== Plasma metabolites in rats after chronic unpredictable mild stress versus unstressed controls (positive ion mode) ==

Male Sprague-Dawley rats were subjected to one random mild stressor per day for 35 days to induce depression-like behaviour, and compared with unstressed rats; both groups received saline by stomach tube during the final week. Plasma was analysed by targeted HILIC tandem mass spectrometry in positive ion mode.

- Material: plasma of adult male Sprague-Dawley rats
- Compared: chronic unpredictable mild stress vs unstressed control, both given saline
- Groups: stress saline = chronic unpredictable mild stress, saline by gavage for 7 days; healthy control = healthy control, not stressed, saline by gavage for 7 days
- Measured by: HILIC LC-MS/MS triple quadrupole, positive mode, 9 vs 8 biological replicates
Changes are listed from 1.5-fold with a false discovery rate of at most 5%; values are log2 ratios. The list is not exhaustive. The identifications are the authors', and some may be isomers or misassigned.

Of 118 compounds compared, 2 were higher and 1 lower in “stress saline” than in “healthy control”.

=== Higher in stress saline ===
- 7-Ketocholesterol; +1.1, 9/9 agree
- CoQ9; +0.9, 9/9 agree

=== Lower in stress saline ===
- N-alpha-Acetylarginine; -1.1, 9/9 agree

7-Ketocholesterol, a product of cholesterol oxidation, and coenzyme Q9, the main rat ubiquinone, are higher after stress, while N-alpha-acetylarginine is lower.